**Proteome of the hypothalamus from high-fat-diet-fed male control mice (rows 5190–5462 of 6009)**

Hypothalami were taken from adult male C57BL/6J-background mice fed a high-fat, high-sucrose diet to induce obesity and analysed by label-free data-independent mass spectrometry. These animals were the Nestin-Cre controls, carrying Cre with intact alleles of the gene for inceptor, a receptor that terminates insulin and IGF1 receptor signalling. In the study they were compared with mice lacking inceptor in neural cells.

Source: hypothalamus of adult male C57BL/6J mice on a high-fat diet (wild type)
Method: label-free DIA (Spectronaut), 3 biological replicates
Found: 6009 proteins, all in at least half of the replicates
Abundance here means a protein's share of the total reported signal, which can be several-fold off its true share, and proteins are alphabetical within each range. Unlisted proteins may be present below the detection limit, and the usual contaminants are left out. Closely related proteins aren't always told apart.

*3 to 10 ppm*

| symbol | protein |
| --- | --- |
| 0610012G03Rik | RIKEN cDNA 0610012G03 gene |
| 5430403G16Rik | RIKEN cDNA 5430403G16 gene |
| Abcc9 | ATP-binding cassette sub-family C member 9 |
| Acot8 | Acyl-coenzyme A thioesterase 8 |
| Acy3 | N-acyl-aromatic-L-amino acid amidohydrolase (carboxylate-forming) |
| Ada | Adenosine deaminase |
| Adgrb2 | Adhesion G protein-coupled receptor B2 |
| Aga | N(4)-(beta-N-acetylglucosaminyl)-L-asparaginase |
| Agps | Alkyldihydroxyacetonephosphate synthase, peroxisomal |
| Ahctf1 | Protein ELYS |
| Ajap1 | Adherens junction-associated protein 1 |
| Akap1 | A-kinase anchor protein 1, mitochondrial |
| Akap6 | A kinase (PRKA) anchor protein 6 |
| Akt2 | RAC-beta serine/threonine-protein kinase |
| Aldh1a7 | Aldehyde dehydrogenase, cytosolic 1 |
| Alk | ALK tyrosine kinase receptor |
| Amd2/Amd1 | S-adenosylmethionine decarboxylase proenzyme 2 |
| Anapc7 | Anaphase-promoting complex subunit 7 |
| Ankrd28 | Serine/threonine-protein phosphatase 6 regulatory ankyrin repeat subunit A |
| Aoc3 | Amine oxidase [copper-containing] 3 |
| Arhgap17 | Rho GTPase-activating protein 17 |
| Armcx4 | Arm_2 domain-containing protein |
| Ascc2 | Activating signal cointegrator 1 complex subunit 2 |
| Ascc3 | Activating signal cointegrator 1 complex subunit 3 |
| Asic1 | Acid-sensing ion channel 1 |
| Astn2 | Astrotactin-2 |
| Atg5 | Autophagy protein 5 |
| Atp11c | Phospholipid-transporting ATPase 11C |
| Atxn3 | Ataxin-3 |
| Bloc1s1 | Biogenesis of lysosome-related organelles complex 1 subunit 1 |
| Bloc1s4 | Biogenesis of lysosome-related organelles complex 1 subunit 4 |
| Borcs6 | BLOC-1-related complex subunit 6 |
| C4b | Complement C4-B |
| C5 | Complement C5 |
| Ca8 | Carbonic anhydrase-related protein |
| Cacng2 | Voltage-dependent calcium channel gamma-2 subunit |
| Cand2 | Cullin-associated NEDD8-dissociated protein 2 |
| Capg | Isoform of P24452, Capping protein (Actin filament), gelsolin-like |
| Ccdc28a | Isoform of Q8CEI3, Coiled-coil domain-containing 28A |
| Ccdc92b | CCDC92 domain-containing protein |
| Ccnt1 | Cyclin-T1 |
| Ccnt2 | Cyclin-T2 |
| Cd5l | CD5 antigen-like |
| Cdc42ep2 | Cdc42 effector protein 2 |
| Cdh6 | Cadherin-6 |
| Cdkn2aip | CDKN2A-interacting protein |
| Cgn | Isoform of P59242, Myosin_tail_1 domain-containing protein |
| Chd2 | Chromodomain-helicase-DNA-binding protein 2 |
| Clec16a | Protein CLEC16A |
| Cntnap5a | Contactin-associated protein like 5-1 |
| Cobll1 | Cordon-bleu protein-like 1 |
| Commd4 | COMM domain-containing protein 4 |
| Cpn1 | Carboxypeptidase N catalytic chain |
| Cpq | Carboxypeptidase Q |
| Cpsf1 | Cleavage and polyadenylation specificity factor subunit 1 |
| Cpsf4 | Cleavage and polyadenylation specificity factor subunit 4 |
| Crebbp | Histone lysine acetyltransferase CREBBP |
| Crot | Peroxisomal carnitine O-octanoyltransferase |
| Cstf3 | Cleavage stimulation factor subunit 3 |
| Cth | Cystathionine gamma-lyase |
| Daglb | Diacylglycerol lipase-beta |
| Dbr1 | Lariat debranching enzyme |
| Dcaf1 | DDB1- and CUL4-associated factor 1 |
| Dcaf8 | DDB1- and CUL4-associated factor 8 |
| Ddx51 | ATP-dependent RNA helicase DDX51 |
| Dennd5a | DENN domain-containing protein 5A |
| Derl2 | Derlin-2 |
| Dffa | DNA fragmentation factor subunit alpha |
| Dgcr2 | Isoform of P98154, Integral membrane protein DGCR2/IDD |
| Dhx29 | ATP-dependent RNA helicase DHX29 |
| Dis3 | Exosome complex exonuclease RRP44 |
| Dmap1 | DNA methyltransferase 1-associated protein 1 |
| Dnajb11 | DnaJ homolog subfamily B member 11 |
| Dnajc10 | DnaJ homolog subfamily C member 10 |
| Dnm2 | Dynamin-2 |
| Dock11 | Dedicator of cytokinesis protein 11 |
| Dpf1 | Zinc finger protein neuro-d4 |
| Dsp | Desmoplakin |
| Dusp12 | Dual specificity protein phosphatase 12 |
| Dvl1 | Segment polarity protein dishevelled homolog DVL-1 |
| Ecm1 | Extracellular matrix protein 1 |
| Edc3 | Enhancer of mRNA-decapping protein 3 |
| Eif2a | Eukaryotic translation initiation factor 2A |
| Eif2ak4 | eIF-2-alpha kinase GCN2 |
| Eif2b2 | Translation initiation factor eIF2B subunit beta |
| Eif4e2 | Eukaryotic translation initiation factor 4E type 2 |
| Eml3 | Echinoderm microtubule-associated protein-like 3 |
| Eml5 | Echinoderm microtubule-associated protein-like 5 |
| Epb41l5 | Band 4.1-like protein 5 |
| Erlin1 | Erlin-1 |
| Evi5 | Ecotropic viral integration site 5 protein |
| Exoc6 | Exocyst complex component 6 |
| F12 | Coagulation factor XII |
| Fads6 | Fatty acid desaturase 6 |
| Fam107a | Actin-associated protein FAM107A |
| Fam117b | Protein FAM117B |
| Fbxl18 | F-box domain-containing protein |
| Fbxo42 | F-box only protein 42 |
| Fcgr2 | Low affinity immunoglobulin gamma Fc region receptor II |
| Fcho2 | F-BAR domain only protein 2 |
| Fermt3 | Fermitin family homolog 3 |
| Fhip1b | FHF complex subunit HOOK-interacting protein 1B |
| Ganc | Neutral alpha-glucosidase C |
| Gcc1 | GRIP and coiled-coil domain-containing protein 1 |
| Gcc2 | GRIP and coiled-coil domain-containing protein 2 |
| Glrx2 | Glutaredoxin-2, mitochondrial |
| Golga4 | Golgin subfamily A member 4 |
| Gpam | Glycerol-3-phosphate acyltransferase 1, mitochondrial |
| Gpat3 | Glycerol-3-phosphate acyltransferase 3 |
| Gpat4 | Glycerol-3-phosphate acyltransferase 4 |
| Gpsm1 | G-protein-signaling modulator 1 |
| Grb14 | Growth factor receptor-bound protein 14 |
| Gsdmd | Gasdermin-D |
| Gtf3c4 | General transcription factor 3C polypeptide 4 |
| H2-K1 | H-2 class I histocompatibility antigen, K-B alpha chain |
| Hacl1 | 2-hydroxyacyl-CoA lyase 1 |
| Hao1 | 2-Hydroxyacid oxidase 1 |
| Hbq1b | GLOBIN domain-containing protein |
| Heatr1 | HEAT repeat-containing protein 1 |
| Hip1 | Huntingtin-interacting protein 1 |
| Hmox1 | Heme oxygenase 1 |
| Hook1 | Protein Hook homolog 1 |
| Ift81 | Intraflagellar transport protein 81 homolog |
| Iftap | Intraflagellar transport-associated protein |
| Ints3 | Integrator complex subunit 3 |
| Ints6 | Integrator complex subunit 6 |
| Ints7 | Integrator complex subunit 7 |
| Iyd | Iodotyrosine deiodinase 1 |
| Jak1 | Tyrosine-protein kinase JAK1 |
| Kank4 | KN motif and ankyrin repeat domain-containing protein 4 |
| Kcnn3 | Small conductance calcium-activated potassium channel protein 3 |
| Lama1 | Laminin subunit alpha-1 |
| Lgi4 | Leucine-rich repeat LGI family member 4 |
| Lmo7 | LIM domain only 7 |
| Lonp2 | Lon protease homolog 2, peroxisomal |
| Lrch1 | Leucine-rich repeat and calponin homology domain-containing protein 1 |
| Lrch3 | DISP complex protein LRCH3 |
| Lrrc14 | Leucine-rich repeat-containing protein 14 |
| Lrrfip1 | Leucine-rich repeat flightless-interacting protein 1 |
| Lyar | Cell growth-regulating nucleolar protein |
| Lyst | Lysosomal-trafficking regulator |
| Lzts3 | Leucine zipper putative tumor suppressor 3 |
| Man2a2 | Alpha-mannosidase 2x |
| Manba | Beta-mannosidase |
| Mblac1 | Metallo-beta-lactamase domain-containing protein 1 |
| Mcfd2 | Multiple coagulation factor deficiency protein 2 homolog |
| Med23 | Mediator of RNA polymerase II transcription subunit 23 |
| Mettl16 | RNA N(6)-adenosine-methyltransferase METTL16 |
| Mid1ip1 | Mid1-interacting protein 1 |
| Mocs1 | Molybdenum cofactor biosynthesis protein 1 |
| Mpp7 | MAGUK p55 subfamily member 7 |
| Mrpl30 | Large ribosomal subunit protein uL30m |
| Mrpl55 | Large ribosomal subunit protein mL55 |
| Msrb3 | Methionine-R-sulfoxide reductase B3, mitochondrial |
| Mtcl2 | Microtubule cross-linking factor 2 |
| Mtmr12 | Myotubularin-related protein 12 |
| Mtpap | Poly(A) RNA polymerase, mitochondrial |
| Myl4 | Myosin light chain 4 |
| Mylk | Myosin light chain kinase, smooth muscle |
| Myo5b | Unconventional myosin-Vb |
| Naa60 | Isoform of Q9DBU2, N-acetyltransferase domain-containing protein |
| Nat10 | RNA cytidine acetyltransferase |
| Nat2 | Arylamine N-acetyltransferase 2 |
| Nat8f5 | Probable N-acetyltransferase family 8 member 5 |
| Ncf2 | Neutrophil cytosol factor 2 |
| Ncor2 | Nuclear receptor corepressor 2 |
| Ndufa6 | NADH dehydrogenase [ubiquinone] 1 alpha subcomplex subunit 6 |
| Nek9 | Serine/threonine-protein kinase Nek9 |
| Neu2 | Sialidase-2 |
| Nhsl1 | Isoform of Q8CAF4, NHS-like protein 1 |
| Nt5c1a | Cytosolic 5'-nucleotidase 1A |
| Nufip2 | FMR1-interacting protein NUFIP2 |
| Nup107 | Nuclear pore complex protein Nup107 |
| Nup153 | Nuclear pore complex protein Nup153 |
| Nup54 | Nuclear pore complex protein Nup54 |
| Ogfod1 | Prolyl 3-hydroxylase OGFOD1 |
| Osbp2 | Oxysterol-binding protein 2 |
| Osgep | tRNA N6-adenosine threonylcarbamoyltransferase |
| Palld | Palladin |
| Parn | Poly(A)-specific ribonuclease PARN |
| Pcdh19 | Protocadherin-19 |
| Pde12 | 2',5'-phosphodiesterase 12 |
| Pdia5 | Protein disulfide-isomerase A5 |
| Pdp2 | [Pyruvate dehydrogenase [acetyl-transferring]]-phosphatase 2, mitochondrial |
| Pex1 | Peroxisomal ATPase PEX1 |
| Pfdn5 | Prefoldin subunit 5 |
| Pid1 | PTB-containing, cubilin and LRP1-interacting protein |
| Pikfyve | 1-phosphatidylinositol 3-phosphate 5-kinase |
| Pip4p1 | Type 1 phosphatidylinositol 4,5-bisphosphate 4-phosphatase |
| Pir | Pirin |
| Pld1 | Phospholipase D1 |
| Plod1 | Procollagen-lysine,2-oxoglutarate 5-dioxygenase 1 |
| Pofut1 | GDP-fucose protein O-fucosyltransferase 1 |
| Pop7 | Ribonuclease P protein subunit p20 |
| Ppfibp1 | Liprin-beta-1 |
| Ppil2 | RING-type E3 ubiquitin-protein ligase PPIL2 |
| Ppp4r2 | Serine/threonine-protein phosphatase 4 regulatory subunit 2 |
| Prp4k | Serine/threonine-protein kinase PRP4 homolog |
| Psmb10 | Proteasome subunit beta type-10 |
| Psme3ip1 | PSME3-interacting protein |
| Ptgs1 | Prostaglandin G/H synthase 1 |
| Ptpn1 | Tyrosine-protein phosphatase non-receptor type 1 |
| Ptpn6 | Tyrosine-protein phosphatase non-receptor type 6 |
| Ptprc | Receptor-type tyrosine-protein phosphatase C |
| Ptprk | Receptor-type tyrosine-protein phosphatase kappa |
| Pwwp3a | PWWP domain-containing DNA repair factor 3A |
| Qsox2 | Sulfhydryl oxidase 2 |
| Rbm27 | RNA-binding protein 27 |
| Rcn3 | Reticulocalbin-3 |
| Rgma | Repulsive guidance molecule A |
| Rgs3 | Regulator of G-protein signaling 3 |
| Rhag | Ammonium transporter Rh type A |
| Ripk1 | Receptor-interacting serine/threonine-protein kinase 1 |
| Rmdn1 | Regulator of microtubule dynamics protein 1 |
| Robo2 | Roundabout homolog 2 |
| Rpa2 | Replication protein A 32 kDa subunit |
| Sap130 | Histone deacetylase complex subunit SAP130 |
| Scap | Sterol regulatory element-binding protein cleavage-activating protein |
| Sdhaf2 | Succinate dehydrogenase assembly factor 2, mitochondrial |
| Sec24a | Protein transport protein Sec24A |
| Sec61a1 | Protein transport protein Sec61 subunit alpha isoform 1 |
| Serhl | Serine hydrolase-like protein |
| Sgcb | Beta-sarcoglycan |
| Siae | Sialate O-acetylesterase |
| Sil1 | Nucleotide exchange factor SIL1 |
| Slc25a35 | Solute carrier family 25 member 35 |
| Slc4a1ap | FHA domain-containing protein |
| Smyd2 | N-lysine methyltransferase SMYD2 |
| Snx13 | Sorting nexin-13 |
| Snx24 | Sorting nexin-24 |
| Son | Protein SON |
| Spag7 | Sperm-associated antigen 7 |
| Spata2 | Spermatogenesis-associated protein 2 |
| Srprb | Signal recognition particle receptor subunit beta |
| Ssh3 | Protein phosphatase Slingshot homolog 3 |
| Ssu72 | RNA polymerase II subunit A C-terminal domain phosphatase SSU72 |
| Stard13 | StAR-related lipid transfer protein 13 |
| Stat5b | Signal transducer and activator of transcription 5B |
| Stau2 | Double-stranded RNA-binding protein Staufen homolog 2 |
| Sts | Steryl-sulfatase |
| Sun1 | SUN domain-containing protein 1 |
| Szrd1 | SUZ RNA-binding domain-containing |
| Tbc1d22b | Isoform of Q80VE5, TBC1 domain family, member 22B |
| Tbce | Tubulin-specific chaperone E |
| Tgfb1i1 | Transforming growth factor beta-1-induced transcript 1 protein |
| Tmcc1 | Transmembrane and coiled-coil domains protein 1 |
| Tmem167a | Protein kish-A |
| Tmem181a | Transmembrane protein 181A |
| Tnrc6b | Trinucleotide repeat-containing gene 6B protein |
| Tnxb | Tenascin XB |
| Tor3a | Torsin-3A |
| Tp53bp2 | Apoptosis-stimulating of p53 protein 2 |
| Tpp1 | Tripeptidyl-peptidase 1 |
| Trim25 | E3 ubiquitin/ISG15 ligase TRIM25 |
| Trip11 | GRIP domain-containing protein |
| Trip6 | Thyroid receptor-interacting protein 6 |
| Trmt2a | tRNA (uracil-5-)-methyltransferase homolog A |
| Ttbk2 | Tau-tubulin kinase 2 |
| Ube2l6 | Ubiquitin/ISG15-conjugating enzyme E2 L6 |
| Ube4b | Ubiquitin conjugation factor E4 B |
| Ubxn2b | UBX domain-containing protein 2B |
| Usp11 | Ubiquitin carboxyl-terminal hydrolase 11 |
| Usp54 | Ubiquitin carboxyl-terminal hydrolase 54 |
| Vat1l | Synaptic vesicle membrane protein VAT-1 homolog-like |
| Vps35l | VPS35 endosomal protein-sorting factor-like |
| Vps9d1 | VPS9 domain-containing protein 1 |
| Vrk1 | Serine/threonine-protein kinase VRK1 |
| Xdh | Xanthine dehydrogenase/oxidase |
| Ythdc2 | 3'-5' RNA helicase YTHDC2 |
| Ythdf2 | YTH domain-containing family protein 2 |
| Ythdf3 | YTH domain-containing family protein 3 |
| Zbtb16 | Zinc finger and BTB domain-containing 16 |
| Zfyve19 | Abscission/NoCut checkpoint regulator |